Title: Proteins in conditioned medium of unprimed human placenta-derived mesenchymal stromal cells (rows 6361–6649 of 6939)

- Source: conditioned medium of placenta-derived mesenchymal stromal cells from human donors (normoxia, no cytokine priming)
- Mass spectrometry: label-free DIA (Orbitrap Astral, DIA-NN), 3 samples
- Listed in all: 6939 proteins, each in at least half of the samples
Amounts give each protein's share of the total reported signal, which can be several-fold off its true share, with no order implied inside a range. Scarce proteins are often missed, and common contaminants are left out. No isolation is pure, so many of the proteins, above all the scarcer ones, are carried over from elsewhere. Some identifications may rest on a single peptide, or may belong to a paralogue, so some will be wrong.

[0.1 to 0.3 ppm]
- ABCD2 – ATP-binding cassette sub-family D member 2 [Q9UBJ2]
- ABHD4 – (Lyso)-N-acylphosphatidylethanolamine lipase [Q8TB40]
- ACSF2 – Medium-chain acyl-CoA ligase ACSF2, mitochondrial [Q96CM8]
- ACTN3 – Alpha-actinin-3 [Q08043]
- ADAMTS3 – A disintegrin and metalloproteinase with thrombospondin motifs 3 [O15072]
- AGAP1 – Arf-GAP with GTPase, ANK repeat and PH domain-containing protein 1 [Q9UPQ3]
- ALKBH6 – Probable RNA/DNA demethylase ALKBH6 [Q3KRA9]
- ALS2 – Alsin [Q96Q42]
- AMOTL2 – Angiomotin-like protein 2 [Q9Y2J4]
- ANKH – Mineralization regulator ANKH [Q9HCJ1]
- ANKIB1 – Ankyrin repeat and IBR domain-containing protein 1 [Q9P2G1]
- APBB2 – Amyloid beta precursor protein binding family B member 2 [Q92870]
- APLF – Aprataxin and PNK-like factor [Q8IW19]
- ARAP3 – Arf-GAP with Rho-GAP domain, ANK repeat and PH domain-containing protein 3 [Q8WWN8]
- ARB2A – Cotranscriptional regulator ARB2A [Q8WUF8]
- AREG – Amphiregulin [P15514]
- ARF3 – ADP-ribosylation factor 3 [P61204]
- ARHGAP21 – Rho GTPase-activating protein 21 [Q5T5U3]
- ARHGAP42 – Rho GTPase-activating protein 42 [A6NI28]
- ARNT – Aryl hydrocarbon receptor nuclear translocator [P27540]
- ART4 – Ecto-ADP-ribosyltransferase 4 [Q93070]
- AS3MT – Arsenite methyltransferase [Q9HBK9]
- ASB3 – Ankyrin repeat and SOCS box protein 3 [Q9Y575]
- ATG4A – Cysteine protease ATG4A [Q8WYN0]
- ATN1 – Atrophin-1 [P54259]
- ATPAF2 – ATP synthase mitochondrial F1 complex assembly factor 2 [Q8N5M1]
- ATR – Serine/threonine-protein kinase ATR [Q13535]
- B3GNT5 – Lactosylceramide 1,3-N-acetyl-beta-D-glucosaminyltransferase [Q9BYG0]
- BAIAP2L1 – BAR/IMD domain-containing adapter protein 2-like 1 [Q9UHR4]
- BAP1 – Ubiquitin carboxyl-terminal hydrolase BAP1 [Q92560]
- BCAS3 – BCAS3 microtubule associated cell migration factor [Q9H6U6]
- BCL7C – B-cell CLL/lymphoma 7 protein family member C [Q8WUZ0]
- BCR – Breakpoint cluster region protein [P11274]
- BDKRB2 – B2 bradykinin receptor [P30411]
- BMP2K – BMP-2-inducible protein kinase [Q9NSY1]
- BMP4 – Bone morphogenetic protein 4 [P12644]
- BNIP3L – BCL2/adenovirus E1B 19 kDa protein-interacting protein 3-like [O60238]
- BOD1L1 – Biorientation of chromosomes in cell division protein 1-like 1 [Q8NFC6]
- BOK – Bcl-2-related ovarian killer protein [Q9UMX3]
- BOLA1 – BolA-like protein 1 [Q9Y3E2]
- C3orf38 – Uncharacterized protein C3orf38 [Q5JPI3]
- CCDC91 – Coiled-coil domain-containing protein 91 [Q7Z6B0]
- CCDC9B – Coiled-coil domain-containing protein 9B [Q6ZUT6]
- CENPB – Major centromere autoantigen B [P07199]
- CEP170B – Centrosomal protein of 170 kDa protein B [Q9Y4F5]
- CES5A – Carboxylesterase 5A [Q6NT32]
- CFAP298 – Cilia- and flagella-associated protein 298 [P57076]
- CHAD – Chondroadherin [O15335]
- CHD1 – Chromodomain-helicase-DNA-binding protein 1 [O14646]
- CHRM2 – Muscarinic acetylcholine receptor M2 [P08172]
- CIAO3 – Cytosolic iron-sulfur assembly component 3 [Q9H6Q4]
- CKS1B – Cyclin-dependent kinases regulatory subunit 1 [P61024]
- CLN3 – Battenin [Q13286]
- CNNM3 – Metal transporter CNNM3 [Q8NE01]
- CNOT4 – CCR4-NOT transcription complex subunit 4 [O95628]
- CNTN4 – Contactin-4 [Q8IWV2]
- COA6 – Cytochrome c oxidase assembly factor 6 homolog [Q5JTJ3]
- COX17 – Cytochrome c oxidase copper chaperone [Q14061]
- CRBN – Protein cereblon [Q96SW2]
- CYP2U1 – Cytochrome P450 2U1 [Q7Z449]
- DCAF10 – DDB1- and CUL4-associated factor 10 [Q5QP82]
- DDX31 – ATP-dependent DNA helicase DDX31 [Q9H8H2]
- DDX55 – ATP-dependent RNA helicase DDX55 [Q8NHQ9]
- DENND3 – DENN domain-containing protein 3 [A2RUS2]
- DGKZ – Diacylglycerol kinase zeta [Q13574]
- DHTKD1 – 2-oxoadipate dehydrogenase complex component E1 [Q96HY7]
- DHX32 – Putative pre-mRNA-splicing factor ATP-dependent RNA helicase DHX32 [Q7L7V1]
- DMAP1 – DNA methyltransferase 1-associated protein 1 [Q9NPF5]
- DPH1 – 2-(3-amino-3-carboxypropyl)histidine synthase subunit 1 [Q9BZG8]
- DPH3 – Diphthamide biosynthesis protein 3 [Q96FX2]
- ECSIT – Evolutionarily conserved signaling intermediate in Toll pathway, mitochondrial [Q9BQ95]
- EDEM2 – ER degradation-enhancing alpha-mannosidase-like protein 2 [Q9BV94]
- EEF1AKMT1 – EEF1A lysine methyltransferase 1 [Q8WVE0]
- ELAVL2/ELAVL4 – ELAV-like protein 2 [Q12926]
- ELP5 – Elongator complex protein 5 [Q8TE02]
- ERAL1 – GTPase Era, mitochondrial [O75616]
- ERCC6L – DNA excision repair protein ERCC-6-like [Q2NKX8]
- ERI1 – 3'-5' exoribonuclease 1 [Q8IV48]
- FBXO3 – F-box only protein 3 [Q9UK99]
- FBXW11 – F-box/WD repeat-containing protein 11 [Q9UKB1]
- FCF1 – rRNA-processing protein FCF1 homolog [Q9Y324]
- FCHO2 – F-BAR domain only protein 2 [Q0JRZ9]
- FHIP1B – FHF complex subunit HOOK-interacting protein 1B [Q8N612]
- FIG4 – Polyphosphoinositide phosphatase [Q92562]
- FLCN – Folliculin [Q8NFG4]
- FUNDC1 – FUN14 domain-containing protein 1 [Q8IVP5]
- FZD8 – Frizzled-8 [Q9H461]
- G6PC3 – Glucose-6-phosphatase 3 [Q9BUM1]
- GAN – Gigaxonin [Q9H2C0]
- GATAD2B – Transcriptional repressor p66-beta [Q8WXI9]
- GCC1 – GRIP and coiled-coil domain-containing protein 1 [Q96CN9]
- GGA2 – ADP-ribosylation factor-binding protein GGA2 [Q9UJY4]
- GP2 – Pancreatic secretory granule membrane major glycoprotein GP2 [P55259]
- GPATCH11 – G patch domain-containing protein 11 [Q8N954]
- GPATCH8 – G patch domain-containing protein 8 [Q9UKJ3]
- GPCPD1 – Glycerophosphocholine phosphodiesterase GPCPD1 [Q9NPB8]
- GPR176 – G-protein coupled receptor 176 [Q14439]
- GPRIN1 – G protein-regulated inducer of neurite outgrowth 1 [Q7Z2K8]
- HDHD3 – Haloacid dehalogenase-like hydrolase domain-containing protein 3 [Q9BSH5]
- HEATR6 – HEAT repeat-containing protein 6 [Q6AI08]
- HECW2 – E3 ubiquitin-protein ligase HECW2 [Q9P2P5]
- HMG20A – High mobility group protein 20A [Q9NP66]
- HSD17B8 – (3R)-3-hydroxyacyl-CoA dehydrogenase [Q92506]
- HVCN1 – Voltage-gated hydrogen channel 1 [Q96D96]
- IBA57 – Iron-sulfur cluster assembly factor IBA57, mitochondrial [Q5T440]
- IGSF10 – Immunoglobulin superfamily member 10 [Q6WRI0]
- IMUP – Immortalization up-regulated protein [Q9GZP8]
- INTS15 – Integrator complex subunit 15 [Q96N11]
- INTS8 – Integrator complex subunit 8 [Q75QN2]
- IRAK1 – Interleukin-1 receptor-associated kinase 1 [P51617]
- IRF2BP1 – Interferon regulatory factor 2-binding protein 1 [Q8IU81]
- ISG20 – Interferon-stimulated gene 20 kDa protein [Q96AZ6]
- KAZALD1 – Kazal-type serine protease inhibitor domain-containing protein 1 [Q96I82]
- KBTBD6 – Kelch repeat and BTB domain-containing protein 6 [Q86V97]
- KHDRBS3 – KH domain-containing, RNA-binding, signal transduction-associated protein 3 [O75525]
- KLC4 – Kinesin light chain 4 [Q9NSK0]
- KPTN – KICSTOR complex protein kaptin [Q9Y664]
- KREMEN1 – Kremen protein 1 [Q96MU8]
- LAGE3 – EKC/KEOPS complex subunit LAGE3 [Q14657]
- LCMT2 – tRNA wybutosine-synthesizing protein 4 [O60294]
- LIG4 – DNA ligase 4 [P49917]
- LIMCH1 – LIM and calponin homology domains-containing protein 1 [Q9UPQ0]
- LONP2 – Lon protease homolog 2, peroxisomal [Q86WA8]
- LRP12 – Low-density lipoprotein receptor-related protein 12 [Q9Y561]
- LURAP1L – Leucine rich adaptor protein 1-like [Q8IV03]
- LYRM4 – LYR motif-containing protein 4 [Q9HD34]
- MAGED4 – Melanoma-associated antigen D4 [Q96JG8]
- MAPK8IP3 – C-Jun-amino-terminal kinase-interacting protein 3 [Q9UPT6]
- MARCHF3 – E3 ubiquitin-protein ligase MARCHF3 [Q86UD3]
- MARS2 – Methionine--tRNA ligase, mitochondrial [Q96GW9]
- MAU2 – MAU2 chromatid cohesion factor homolog [Q9Y6X3]
- MBD1 – Methyl-CpG-binding domain protein 1 [Q9UIS9]
- MCC – Colorectal mutant cancer protein [P23508]
- MED12 – Mediator of RNA polymerase II transcription subunit 12 [Q93074]
- MED25 – Mediator of RNA polymerase II transcription subunit 25 [Q71SY5]
- MFSD8 – Major facilitator superfamily domain-containing protein 8 [Q8NHS3]
- MGRN1 – E3 ubiquitin-protein ligase MGRN1 [O60291]
- MIB1 – E3 ubiquitin-protein ligase MIB1 [Q86YT6]
- MICAL3 – [F-actin]-monooxygenase MICAL3 [Q7RTP6]
- MICU2 – Calcium uptake protein 2, mitochondrial [Q8IYU8]
- MLF2 – Myeloid leukemia factor 2 [Q15773]
- MRAS – Ras-related protein M-Ras [O14807]
- MRPL30 – Large ribosomal subunit protein uL30m [Q8TCC3]
- MRPS21 – Small ribosomal subunit protein bS21m [P82921]
- MRPS26 – Small ribosomal subunit protein mS26 [Q9BYN8]
- MSANTD2 – Myb/SANT-like DNA-binding domain-containing protein 2 [Q6P1R3]
- MT1E – Metallothionein-1E [P04732]
- MTMR14 – Phosphatidylinositol-3,5-bisphosphate 3-phosphatase MTMR14 [Q8NCE2]
- NAA16 – N-alpha-acetyltransferase 16, NatA auxiliary subunit [Q6N069]
- NAP1L5 – Nucleosome assembly protein 1-like 5 [Q96NT1]
- NCAPG2 – Condensin-2 complex subunit G2 [Q86XI2]
- NDUFAF7 – Protein arginine methyltransferase NDUFAF7, mitochondrial [Q7L592]
- NEDD1 – Protein NEDD1 [Q8NHV4]
- NEK1 – Serine/threonine-protein kinase Nek1 [Q96PY6]
- NELFA – Negative elongation factor A [Q9H3P2]
- NEPRO – Nucleolus and neural progenitor protein [Q6NW34]
- NFATC4 – Nuclear factor of activated T-cells, cytoplasmic 4 [Q14934]
- NFIX – Nuclear factor 1 X-type [Q14938]
- NIPBL – Nipped-B-like protein [Q6KC79]
- NOS1AP – Carboxyl-terminal PDZ ligand of neuronal nitric oxide synthase protein [O75052]
- NR2F2 – COUP transcription factor 2 [P24468]
- NRCAM – Neuronal cell adhesion molecule [Q92823]
- NSMCE1 – Non-structural maintenance of chromosomes element 1 homolog [Q8WV22]
- NSMCE4A – Non-structural maintenance of chromosomes element 4 homolog A [Q9NXX6]
- NUF2 – Kinetochore protein Nuf2 [Q9BZD4]
- NUP42 – Nucleoporin NUP42 [O15504]
- OBSL1 – Obscurin-like protein 1 [O75147]
- ORC4 – Origin recognition complex subunit 4 [O43929]
- ORMDL3 – ORM1-like protein 3 [Q8N138]
- PAFAH2 – Platelet-activating factor acetylhydrolase 2, cytoplasmic [Q99487]
- PARS2 – Probable proline--tRNA ligase, mitochondrial [Q7L3T8]
- PCDHGA6 – Protocadherin gamma-A6 [Q9Y5G7]
- PCNX3 – Pecanex-like protein 3 [Q9H6A9]
- PCSK7 – Proprotein convertase subtilisin/kexin type 7 [Q16549]
- PDCD2 – Programmed cell death protein 2 [Q16342]
- PDE8A – High affinity cAMP-specific and IBMX-insensitive 3',5'-cyclic phosphodiesterase 8A [O60658]
- PEX13 – Peroxisomal membrane protein PEX13 [Q92968]
- PFKFB4 – 6-phosphofructo-2-kinase/fructose-2,6-bisphosphatase 4 [Q16877]
- PHC2 – Polyhomeotic-like protein 2 [Q8IXK0]
- PHRF1 – PHD and RING finger domain-containing protein 1 [Q9P1Y6]
- PIK3CB – Phosphatidylinositol 4,5-bisphosphate 3-kinase catalytic subunit beta isoform [P42338]
- PIK3CD – Phosphatidylinositol 4,5-bisphosphate 3-kinase catalytic subunit delta isoform [O00329]
- PITPNM1 – Membrane-associated phosphatidylinositol transfer protein 1 [O00562]
- PKP2 – Plakophilin-2 [Q99959]
- PKP4 – Plakophilin-4 [Q99569]
- PNISR – Arginine/serine-rich protein PNISR [Q8TF01]
- POLR1E – DNA-directed RNA polymerase I subunit RPA49 [Q9GZS1]
- POMT2 – Protein O-mannosyl-transferase 2 [Q9UKY4]
- POP7 – Ribonuclease P protein subunit p20 [O75817]
- PPP2R3A – Serine/threonine-protein phosphatase 2A regulatory subunit B'' subunit alpha [Q06190]
- PRB2/PRB1 – Basic salivary proline-rich protein 2 [P02812]
- PRIM2 – DNA primase large subunit [P49643]
- PRKAG2 – 5'-AMP-activated protein kinase subunit gamma-2 [Q9UGJ0]
- PRSS35 – Inactive serine protease 35 [Q8N3Z0]
- PTRH1 – Peptidyl-tRNA hydrolase [Q86Y79]
- PUS7L – Pseudouridylate synthase PUS7L [Q9H0K6]
- RAB11A – Ras-related protein Rab-11A [P62491]
- RAB24 – Ras-related protein Rab-24 [Q969Q5]
- RABL2B – Rab-like protein 2B [Q9UNT1]
- RASGRF2 – Ras-specific guanine nucleotide-releasing factor 2 [O14827]
- RB1CC1 – RB1-inducible coiled-coil protein 1 [Q8TDY2]
- RBM5 – RNA-binding protein 5 [P52756]
- RBMS3 – RNA-binding motif, single-stranded-interacting protein 3 [Q6XE24]
- RCCD1 – RCC1 domain-containing protein 1 [A6NED2]
- RELB – Transcription factor RelB [Q01201]
- RFNG – Beta-1,3-N-acetylglucosaminyltransferase radical fringe [Q9Y644]
- RGL2 – Ral guanine nucleotide dissociation stimulator-like 2 [O15211]
- RHOQ – Rho-related GTP-binding protein RhoQ [P17081]
- RIMOC1 – RAB7A-interacting MON1-CCZ1 complex subunit 1 [A6NDU8]
- RIOK2 – Serine/threonine-protein kinase RIO2 [Q9BVS4]
- RLIG1 – RNA ligase 1 [Q8N999]
- RNASEH2A – Ribonuclease H2 subunit A [O75792]
- RPAP2 – Putative RNA polymerase II subunit B1 CTD phosphatase RPAP2 [Q8IXW5]
- RPP25L – Ribonuclease P protein subunit p25-like protein [Q8N5L8]
- SAMD4A – Protein Smaug homolog 1 [Q9UPU9]
- SAMD9L – Sterile alpha motif domain-containing protein 9-like [Q8IVG5]
- SCAI – Protein SCAI [Q8N9R8]
- SELENOO – Protein adenylyltransferase SelO, mitochondrial [Q9BVL4]
- SENP8 – Sentrin-specific protease 8 [Q96LD8]
- SFSWAP – Splicing factor, suppressor of white-apricot homolog [Q12872]
- SFXN2 – Sideroflexin-2 [Q96NB2]
- SH3RF1 – E3 ubiquitin-protein ligase SH3RF1 [Q7Z6J0]
- SIRT1 – NAD-dependent protein deacetylase sirtuin-1 [Q96EB6]
- SIRT3 – NAD-dependent protein deacetylase sirtuin-3, mitochondrial [Q9NTG7]
- SIRT5 – NAD-dependent protein deacylase sirtuin-5, mitochondrial [Q9NXA8]
- SLC25A19 – Mitochondrial thiamine pyrophosphate carrier [Q9HC21]
- SLC30A5 – Proton-coupled zinc antiporter SLC30A5 [Q8TAD4]
- SLC38A7 – Sodium-coupled neutral amino acid transporter 7 [Q9NVC3]
- SLC41A3 – Solute carrier family 41 member 3 [Q96GZ6]
- SNX16 – Sorting nexin-16 [P57768]
- SRCAP – Helicase SRCAP [Q6ZRS2]
- SS18 – Protein SSXT [Q15532]
- STK11 – Serine/threonine-protein kinase STK11 [Q15831]
- STK11IP – Serine/threonine-protein kinase 11-interacting protein [Q8N1F8]
- STK17B – Serine/threonine-protein kinase 17B [O94768]
- STN1 – CST complex subunit STN1 [Q9H668]
- SUPT3H – Transcription initiation protein SPT3 homolog [O75486]
- SUZ12 – Polycomb protein SUZ12 [Q15022]
- TAF10 – Transcription initiation factor TFIID subunit 10 [Q12962]
- TARS3 – Threonine--tRNA ligase 2, cytoplasmic [A2RTX5]
- TCAF2 – TRPM8 channel-associated factor 2 [A6NFQ2]
- TCEAL4 – Transcription elongation factor A protein-like 4 [Q96EI5]
- TCF20 – Transcription factor 20 [Q9UGU0]
- TEP1 – Telomerase protein component 1 [Q99973]
- TIMM22 – Mitochondrial import inner membrane translocase subunit Tim22 [Q9Y584]
- TIMM29 – Mitochondrial import inner membrane translocase subunit Tim29 [Q9BSF4]
- TLE4 – Transducin-like enhancer protein 4 [Q04727]
- TLK1 – Serine/threonine-protein kinase tousled-like 1 [Q9UKI8]
- TMEM120A – Transmembrane protein 120A [Q9BXJ8]
- TMEM179B – Transmembrane protein 179B [Q7Z7N9]
- TMEM184C – Transmembrane protein 184C [Q9NVA4]
- TMEM222 – Transmembrane protein 222 [Q9H0R3]
- TMEM9 – Proton-transporting V-type ATPase complex assembly regulator TMEM9 [Q9P0T7]
- TNFSF15 – Tumor necrosis factor ligand superfamily member 15 [O95150]
- TPRN – Taperin [Q4KMQ1]
- TRMT2A – tRNA (uracil-5-)-methyltransferase homolog A [Q8IZ69]
- TRPT1 – tRNA 2'-phosphotransferase 1 [Q86TN4]
- TRUB1 – Pseudouridylate synthase TRUB1 [Q8WWH5]
- TSEN34 – tRNA-splicing endonuclease subunit Sen34 [Q9BSV6]
- TSPAN5 – Tetraspanin-5 [P62079]
- TSTD1 – Thiosulfate:glutathione sulfurtransferase [Q8NFU3]
- TTI2 – TELO2-interacting protein 2 [Q6NXR4]
- TUBGCP4 – Gamma-tubulin complex component 4 [Q9UGJ1]
- TUBGCP6 – Gamma-tubulin complex component 6 [Q96RT7]
- TXNDC16 – Thioredoxin domain-containing protein 16 [Q9P2K2]
- TYRO3 – Tyrosine-protein kinase receptor TYRO3 [Q06418]
- UBR7 – Putative E3 ubiquitin-protein ligase UBR7 [Q8N806]
- ULK3 – Serine/threonine-protein kinase ULK3 [Q6PHR2]
- UNC13B – Protein unc-13 homolog B [O14795]
- UNK – RING finger protein unkempt homolog [Q9C0B0]
- UPRT – Uracil phosphoribosyltransferase homolog [Q96BW1]
- USP12 – Ubiquitin carboxyl-terminal hydrolase 12 [O75317]
- VEPH1 – Ventricular zone-expressed PH domain-containing protein homolog 1 [Q14D04]
- VGF – Neurosecretory protein VGF [O15240]
- WAPL – Wings apart-like protein homolog [Q7Z5K2]
- WDR83 – WD repeat domain-containing protein 83 [Q9BRX9]
- XKR8 – XK-related protein 8 [Q9H6D3]
- XPC – DNA repair protein complementing XP-C cells [Q01831]
- YY1 – Transcriptional repressor protein YY1 [P25490]
- ZC2HC1A – Zinc finger C2HC domain-containing protein 1A [Q96GY0]
- ZCCHC17 – Zinc finger CCHC domain-containing protein 17 [Q9NP64]
- ZFYVE9 – Zinc finger FYVE domain-containing protein 9 [O95405]

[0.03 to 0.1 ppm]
- FBP1 – Fructose-1,6-bisphosphatase 1 [P09467]
- GTF2H3 – General transcription factor IIH subunit 3 [Q13889]
- MEF2D – Myocyte-specific enhancer factor 2D [Q14814]
- RNF41 – E3 ubiquitin-protein ligase NRDP1 [Q9H4P4]
- RSRC2 – Arginine/serine-rich coiled-coil protein 2 [Q7L4I2]
- TRIM4 – E3 ubiquitin-protein ligase TRIM4 [Q9C037]
- WIZ – Protein Wiz [O95785]